**Rho-related GTP-binding protein RhoB (Rhob), Mesocricetus auratus**

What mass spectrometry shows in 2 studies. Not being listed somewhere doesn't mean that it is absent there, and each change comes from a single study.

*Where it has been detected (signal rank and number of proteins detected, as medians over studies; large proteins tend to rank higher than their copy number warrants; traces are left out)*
- inferior colliculus — #830 of 5000 (1 study)
- BHK-21 cells — #4700 of 7000 (1 study)

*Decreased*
- hamster BHK-21 fibroblast cells | 4 °C cold exposure vs 37 °C | 1.8x (n=4)